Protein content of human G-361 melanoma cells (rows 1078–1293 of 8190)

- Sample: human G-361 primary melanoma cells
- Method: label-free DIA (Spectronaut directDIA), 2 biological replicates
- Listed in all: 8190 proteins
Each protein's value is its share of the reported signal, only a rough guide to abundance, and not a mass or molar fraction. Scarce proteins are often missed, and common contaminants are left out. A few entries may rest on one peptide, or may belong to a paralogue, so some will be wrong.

PNPO (Pyridoxine-5'-phosphate oxidase) [Q9NVS9]: 180 ppm; ATP6V0D1 (V-type proton ATPase subunit d 1) [P61421]: 180 ppm; SF3A1 (Splicing factor 3A subunit 1) [Q15459]: 180 ppm; AFG3L2 (Mitochondrial inner membrane m-AAA protease component AFG3L2) [Q9Y4W6]: 180 ppm; AKAP17A (A-kinase anchor protein 17A) [Q02040]: 180 ppm; ISCU (Iron-sulfur cluster assembly enzyme ISCU) [Q9H1K1]: 180 ppm; HMGN1 (Non-histone chromosomal protein HMG-14) [P05114]: 180 ppm; PTPA (Serine/threonine-protein phosphatase 2A activator) [Q15257]: 180 ppm; DPYSL2 (Dihydropyrimidinase-related protein 2) [Q16555]: 180 ppm; TMEM33 (Transmembrane protein 33) [P57088]: 180 ppm; LUC7L3 (Luc7-like protein 3) [O95232]: 180 ppm; MYBBP1A (Myb-binding protein 1A) [Q9BQG0]: 180 ppm; NDUFA2 (NADH dehydrogenase [ubiquinone] 1 alpha subcomplex subunit 2) [O43678]: 180 ppm; DNM1L (Dynamin-1-like protein) [O00429]: 180 ppm; AK5 (Adenylate kinase isoenzyme 5) [Q9Y6K8]: 180 ppm; PGRMC1 (Membrane-associated progesterone receptor component 1) [O00264]: 180 ppm; CAPNS1 (Calpain small subunit 1) [P04632]: 180 ppm; NEDD8 (Ubiquitin-like protein NEDD8) [Q15843]: 180 ppm; NIBAN2 (Protein Niban 2) [Q96TA1]: 180 ppm; H1-0 (Histone H1.0) [P07305]: 180 ppm; MESD (LRP chaperone MESD) [Q14696]: 180 ppm; NDUFB1 (NADH dehydrogenase [ubiquinone] 1 beta subcomplex subunit 1) [O75438]: 180 ppm; PBDC1 (Protein PBDC1) [Q9BVG4]: 180 ppm.
ERO1A (ERO1-like protein alpha) [Q96HE7]: 180 ppm; DDX3X (ATP-dependent RNA helicase DDX3X) [O00571]: 180 ppm; EIF3E (Eukaryotic translation initiation factor 3 subunit E) [P60228]: 180 ppm; RPF2 (Ribosome production factor 2 homolog) [Q9H7B2]: 180 ppm; IVD (Isovaleryl-CoA dehydrogenase, mitochondrial) [P26440]: 180 ppm; GNG12 (Guanine nucleotide-binding protein G(I)/G(S)/G(O) subunit gamma-12) [Q9UBI6]: 180 ppm; TNPO3 (Transportin-3) [Q9Y5L0]: 180 ppm; CDKN1C (Cyclin-dependent kinase inhibitor 1C) [P49918]: 180 ppm; SAFB (Scaffold attachment factor B1) [Q15424]: 180 ppm; U2AF1 (Splicing factor U2AF 35 kDa subunit) [Q01081]: 180 ppm; ABCE1 (ATP-binding cassette sub-family E member 1) [P61221]: 180 ppm; TIMMDC1 (Complex I assembly factor TIMMDC1, mitochondrial) [Q9NPL8]: 180 ppm; RANBP2 (E3 SUMO-protein ligase RanBP2) [P49792]: 180 ppm; SPCS1 (Signal peptidase complex subunit 1) [Q9Y6A9]: 180 ppm; SLC35B2 (Adenosine 3'-phospho 5'-phosphosulfate transporter 1) [Q8TB61]: 180 ppm; DDX6 (Probable ATP-dependent RNA helicase DDX6) [P26196]: 180 ppm; PQBP1 (Polyglutamine-binding protein 1) [O60828]: 180 ppm; PDAP1 (28 kDa heat- and acid-stable phosphoprotein) [Q13442]: 180 ppm; UBE2V2 (Ubiquitin-conjugating enzyme E2 variant 2) [Q15819]: 180 ppm; PSMD4 (26S proteasome non-ATPase regulatory subunit 4) [P55036]: 180 ppm; TBCB (Tubulin-folding cofactor B) [Q99426]: 180 ppm; COA6 (Cytochrome c oxidase assembly factor 6 homolog) [Q5JTJ3]: 180 ppm; MCAM (Cell surface glycoprotein MUC18) [P43121]: 180 ppm.
COASY (Bifunctional coenzyme A synthase) [Q13057]: 180 ppm; DFFA (DNA fragmentation factor subunit alpha) [O00273]: 180 ppm; CPSF6 (Cleavage and polyadenylation specificity factor subunit 6) [Q16630]: 180 ppm; POLR2E (DNA-directed RNA polymerases I, II, and III subunit RPABC1) [P19388]: 180 ppm; UBL5 (Ubiquitin-like protein 5) [Q9BZL1]: 170 ppm; GSDME (Gasdermin-E) [O60443]: 170 ppm; BOP1 (Ribosome biogenesis protein BOP1) [Q14137]: 170 ppm; PSMF1 (Proteasome inhibitor PI31 subunit) [Q92530]: 170 ppm; PPP3CA (Protein phosphatase 3 catalytic subunit alpha) [Q08209]: 170 ppm; CCN3 (CCN family member 3) [P48745]: 170 ppm; WDR77 (Methylosome protein WDR77) [Q9BQA1]: 170 ppm; UBAP2L (Ubiquitin-associated protein 2-like) [Q14157]: 170 ppm; ACIN1 (Apoptotic chromatin condensation inducer in the nucleus) [Q9UKV3]: 170 ppm; AP2S1 (AP-2 complex subunit sigma) [P53680]: 170 ppm; NDUFA13 (NADH dehydrogenase [ubiquinone] 1 alpha subcomplex subunit 13) [Q9P0J0]: 170 ppm; WDR12 (Ribosome biogenesis protein WDR12) [Q9GZL7]: 170 ppm; PES1 (Pescadillo homolog) [O00541]: 170 ppm; PKD1 (Polycystin-1) [P98161]: 170 ppm; EIF4G2 (Eukaryotic translation initiation factor 4 gamma 2) [P78344]: 170 ppm; MTX1 (Metaxin-1) [Q13505]: 170 ppm; SOD2 (Superoxide dismutase [Mn], mitochondrial) [P04179]: 170 ppm; TRMT10C (tRNA methyltransferase 10 homolog C) [Q7L0Y3]: 170 ppm; MRPL17 (Large ribosomal subunit protein bL17m) [Q9NRX2]: 170 ppm.
ABCF2 (ATP-binding cassette sub-family F member 2) [Q9UG63]: 170 ppm; GMPPA (Mannose-1-phosphate guanylyltransferase regulatory subunit alpha) [Q96IJ6]: 170 ppm; NCBP1 (Nuclear cap-binding protein subunit 1) [Q09161]: 170 ppm; AP3S1 (AP-3 complex subunit sigma-1) [Q92572]: 170 ppm; GMPPB (Mannose-1-phosphate guanylyltransferase catalytic subunit beta) [Q9Y5P6]: 170 ppm; CTBP1 (C-terminal-binding protein 1) [Q13363]: 170 ppm; PDXDC1 (Pyridoxal-dependent decarboxylase domain-containing protein 1) [Q6P996]: 170 ppm; RAB6A (Ras-related protein Rab-6A) [P20340]: 170 ppm; WDFY1 (WD repeat and FYVE domain-containing protein 1) [Q8IWB7]: 170 ppm; STT3B (Dolichyl-diphosphooligosaccharide--protein glycosyltransferase subunit STT3B) [Q8TCJ2]: 170 ppm; HMGA1 (High mobility group protein HMG-I/HMG-Y) [P17096]: 170 ppm; DLG1 (Disks large homolog 1) [Q12959]: 170 ppm; FLNC (Filamin-C) [Q14315]: 170 ppm; EML2 (Echinoderm microtubule-associated protein-like 2) [O95834]: 170 ppm; LSM3 (U6 snRNA-associated Sm-like protein LSm3) [P62310]: 170 ppm; SDSL (Serine dehydratase-like) [Q96GA7]: 170 ppm; PPME1 (Protein phosphatase methylesterase 1) [Q9Y570]: 170 ppm; LAMTOR1 (Ragulator complex protein LAMTOR1) [Q6IAA8]: 170 ppm; DNM2 (Dynamin-2) [P50570]: 170 ppm; TOM1 (Target of Myb1 membrane trafficking protein) [O60784]: 170 ppm; APOL2 (Apolipoprotein L2) [Q9BQE5]: 170 ppm; CACYBP (Calcyclin-binding protein) [Q9HB71]: 170 ppm; ISG20L2 (Interferon-stimulated 20 kDa exonuclease-like 2) [Q9H9L3]: 170 ppm.
ANKRD44 (Serine/threonine-protein phosphatase 6 regulatory ankyrin repeat subunit B) [Q8N8A2]: 170 ppm; ECH1 (Delta(3,5)-Delta(2,4)-dienoyl-CoA isomerase, mitochondrial) [Q13011]: 170 ppm; ETHE1 (Persulfide dioxygenase ETHE1, mitochondrial) [O95571]: 170 ppm; PRKAR2A (cAMP-dependent protein kinase type II-alpha regulatory subunit) [P13861]: 170 ppm; SEC23A (Protein transport protein Sec23A) [Q15436]: 170 ppm; HYDIN (Hydrocephalus-inducing protein homolog) [Q4G0P3]: 170 ppm; HNRNPLL (Heterogeneous nuclear ribonucleoprotein L-like) [Q8WVV9]: 170 ppm; UAP1L1 (UDP-N-acetylhexosamine pyrophosphorylase-like protein 1) [Q3KQV9]: 170 ppm; BZW1 (eIF5-mimic protein 2) [Q7L1Q6]: 170 ppm; TPD52 (Tumor protein D52) [P55327]: 170 ppm; SPRYD4 (SPRY domain-containing protein 4) [Q8WW59]: 170 ppm; FAHD1 (Oxaloacetate tautomerase FAHD1, mitochondrial) [Q6P587]: 170 ppm; DAP3 (Small ribosomal subunit protein mS29) [P51398]: 170 ppm; CYB5B (Cytochrome b5 type B) [O43169]: 170 ppm; FH (Fumarate hydratase, mitochondrial) [P07954]: 170 ppm; CAVIN3 (Caveolae-associated protein 3) [Q969G5]: 170 ppm; TIAL1 (Nucleolysin TIAR) [Q01085]: 170 ppm; TWF1 (Twinfilin-1) [Q12792]: 170 ppm; GYS1 (Glycogen [starch] synthase, muscle) [P13807]: 170 ppm; TUBB2B (Tubulin beta-2B chain) [Q9BVA1]: 160 ppm; ADSS2 (Adenylosuccinate synthetase isozyme 2) [P30520]: 160 ppm; RCC2 (Protein RCC2) [Q9P258]: 160 ppm; SEC61G (Protein transport protein Sec61 subunit gamma) [P60059]: 160 ppm.
TIPRL (TIP41-like protein) [O75663]: 160 ppm; ZNF207 (BUB3-interacting and GLEBS motif-containing protein ZNF207) [O43670]: 160 ppm; PON2 (Serum paraoxonase/arylesterase 2) [Q15165]: 160 ppm; DUSP3 (Dual specificity protein phosphatase 3) [P51452]: 160 ppm; CSDE1 (Cold shock domain-containing protein E1) [O75534]: 160 ppm; TMED9 (Transmembrane emp24 domain-containing protein 9) [Q9BVK6]: 160 ppm; ACO1 (Cytoplasmic aconitate hydratase) [P21399]: 160 ppm; CYGB (Cytoglobin) [Q8WWM9]: 160 ppm; TRMT112 (Multifunctional methyltransferase subunit TRM112-like protein) [Q9UI30]: 160 ppm; FAM162A (Protein FAM162A) [Q96A26]: 160 ppm; CLINT1 (Clathrin interactor 1) [Q14677]: 160 ppm; VPS26A (Vacuolar protein sorting-associated protein 26A) [O75436]: 160 ppm; KLC1 (Kinesin light chain 1) [Q07866]: 160 ppm; DPY30 (Protein dpy-30 homolog) [Q9C005]: 160 ppm; CDC42 (Cell division control protein 42 homolog) [P60953]: 160 ppm; UMPS (Uridine 5'-monophosphate synthase) [P11172]: 160 ppm; FAM98B (Protein FAM98B) [Q52LJ0]: 160 ppm; PRKCD (Protein kinase C delta type) [Q05655]: 160 ppm; ADI1 (Acireductone dioxygenase) [Q9BV57]: 160 ppm; RPS27 (Small ribosomal subunit protein eS27) [P42677]: 160 ppm; ANXA7 (Annexin A7) [P20073]: 160 ppm; PAIP1 (Polyadenylate-binding protein-interacting protein 1) [Q9H074]: 160 ppm; GRN (Progranulin) [P28799]: 160 ppm.
ATP5PF (ATP synthase peripheral stalk subunit F6, mitochondrial) [P18859]: 160 ppm; ATP6V1H (V-type proton ATPase subunit H) [Q9UI12]: 160 ppm; PHF5A (PHD finger-like domain-containing protein 5A) [Q7RTV0]: 160 ppm; RAB11FIP1 (Rab11 family-interacting protein 1) [Q6WKZ4]: 160 ppm; NTMT1 (N-terminal Xaa-Pro-Lys N-methyltransferase 1) [Q9BV86]: 160 ppm; HDAC1 (Histone deacetylase 1) [Q13547]: 160 ppm; HMGA2 (High mobility group protein HMGI-C) [P52926]: 160 ppm; HIGD1A (HIG1 domain family member 1A, mitochondrial) [Q9Y241]: 160 ppm; HEATR1 (HEAT repeat-containing protein 1) [Q9H583]: 160 ppm; NDUFB8 (NADH dehydrogenase [ubiquinone] 1 beta subcomplex subunit 8, mitochondrial) [O95169]: 160 ppm; FAH (Fumarylacetoacetase) [P16930]: 160 ppm; MRPS34 (Small ribosomal subunit protein mS34) [P82930]: 160 ppm; ZRANB2 (Zinc finger Ran-binding domain-containing protein 2) [O95218]: 160 ppm; XPOT (Exportin-T) [O43592]: 160 ppm; SNX12 (Sorting nexin-12) [Q9UMY4]: 160 ppm; GGH (Gamma-glutamyl hydrolase) [Q92820]: 160 ppm; MRPL23 (Large ribosomal subunit protein uL23m) [Q16540]: 160 ppm; BCL2L13 (Bcl-2-like protein 13) [Q9BXK5]: 160 ppm; HARS1 (Histidine--tRNA ligase, cytoplasmic) [P12081]: 160 ppm; ARMCX3 (Armadillo repeat-containing X-linked protein 3) [Q9UH62]: 160 ppm; FRMD4A (FERM domain-containing protein 4A) [Q9P2Q2]: 160 ppm; GAPVD1 (GTPase-activating protein and VPS9 domain-containing protein 1) [Q14C86]: 160 ppm; UNC45A (Protein unc-45 homolog A) [Q9H3U1]: 160 ppm.
DBN1 (Drebrin) [Q16643]: 160 ppm; RAVER1 (Ribonucleoprotein PTB-binding 1) [Q8IY67]: 160 ppm; TXNDC12 (Thioredoxin domain-containing protein 12) [O95881]: 160 ppm; PYCR2 (Pyrroline-5-carboxylate reductase 2) [Q96C36]: 160 ppm; PRPF8 (Pre-mRNA-processing-splicing factor 8) [Q6P2Q9]: 160 ppm; PABPN1 (Polyadenylate-binding protein 2) [Q86U42]: 160 ppm; ATG3 (Ubiquitin-like-conjugating enzyme ATG3) [Q9NT62]: 160 ppm; SLC25A6 (ADP/ATP translocase 3) [P12236]: 160 ppm; RPRD1B (Regulation of nuclear pre-mRNA domain-containing protein 1B) [Q9NQG5]: 160 ppm; WARS1 (Tryptophan--tRNA ligase, cytoplasmic) [P23381]: 160 ppm; POLR1C (DNA-directed RNA polymerases I and III subunit RPAC1) [O15160]: 160 ppm; AP3D1 (AP-3 complex subunit delta-1) [O14617]: 160 ppm; QDPR (Dihydropteridine reductase) [P09417]: 160 ppm; MICAL1 ([F-actin]-monooxygenase MICAL1) [Q8TDZ2]: 160 ppm; RMDN3 (Regulator of microtubule dynamics protein 3) [Q96TC7]: 160 ppm; ATP6V1C1 (V-type proton ATPase subunit C 1) [P21283]: 160 ppm; RRP9 (U3 small nucleolar RNA-interacting protein 2) [O43818]: 160 ppm; TOMM70 (Mitochondrial import receptor subunit TOM70) [O94826]: 160 ppm; SART3 (Spliceosome associated factor 3, U4/U6 recycling protein) [Q15020]: 150 ppm; MPST (3-mercaptopyruvate sulfurtransferase) [P25325]: 150 ppm; LSM7 (U6 snRNA-associated Sm-like protein LSm7) [Q9UK45]: 150 ppm; PTPN1 (Tyrosine-protein phosphatase non-receptor type 1) [P18031]: 150 ppm; MCM3 (DNA replication licensing factor MCM3) [P25205]: 150 ppm.
LYPLA2 (Acyl-protein thioesterase 2) [O95372]: 150 ppm; DDX21 (Nucleolar RNA helicase 2) [Q9NR30]: 150 ppm; RER1 (Protein RER1) [O15258]: 150 ppm; HEBP1 (Heme-binding protein 1) [Q9NRV9]: 150 ppm; ACAD9 (Complex I assembly factor ACAD9, mitochondrial) [Q9H845]: 150 ppm; SKIC8 (Superkiller complex protein 8) [Q9GZS3]: 150 ppm; RBM4B (RNA-binding protein 4B) [Q9BQ04]: 150 ppm; SF3B4 (Splicing factor 3B subunit 4) [Q15427]: 150 ppm; ZNF326 (DBIRD complex subunit ZNF326) [Q5BKZ1]: 150 ppm; AP1G1 (AP-1 complex subunit gamma-1) [O43747]: 150 ppm; EPS15L1 (Epidermal growth factor receptor substrate 15-like 1) [Q9UBC2]: 150 ppm; NDUFB10 (NADH dehydrogenase [ubiquinone] 1 beta subcomplex subunit 10) [O96000]: 150 ppm; CHMP5 (Charged multivesicular body protein 5) [Q9NZZ3]: 150 ppm; ACSL4 (Long-chain-fatty-acid--CoA ligase 4) [O60488]: 150 ppm; NDUFB3 (NADH dehydrogenase [ubiquinone] 1 beta subcomplex subunit 3) [O43676]: 150 ppm; TIMM44 (Mitochondrial import inner membrane translocase subunit TIM44) [O43615]: 150 ppm; RAB43 (Ras-related protein Rab-43) [Q86YS6]: 150 ppm; POLR2K (DNA-directed RNA polymerases I, II, and III subunit RPABC4) [P53803]: 150 ppm; MRPS22 (Small ribosomal subunit protein mS22) [P82650]: 150 ppm; SMAP (Small acidic protein) [O00193]: 150 ppm; CMC1 (COX assembly mitochondrial protein homolog) [Q7Z7K0]: 150 ppm; DPP3 (Dipeptidyl peptidase 3) [Q9NY33]: 150 ppm; CSK (Tyrosine-protein kinase CSK) [P41240]: 150 ppm.
POR (NADPH--cytochrome P450 reductase) [P16435]: 150 ppm; TIMM10 (Mitochondrial import inner membrane translocase subunit Tim10) [P62072]: 150 ppm; NAPG (Gamma-soluble NSF attachment protein) [Q99747]: 150 ppm; PSMD9 (26S proteasome non-ATPase regulatory subunit 9) [O00233]: 150 ppm; NOMO1 (BOS complex subunit NOMO1) [Q15155]: 150 ppm; PPM1G (Protein phosphatase 1G) [O15355]: 150 ppm; ATP6V0A1 (V-type proton ATPase 116 kDa subunit a 1) [Q93050]: 150 ppm; RRP1 (Ribosomal RNA processing protein 1 homolog A) [P56182]: 150 ppm; ALDH7A1 (Alpha-aminoadipic semialdehyde dehydrogenase) [P49419]: 150 ppm.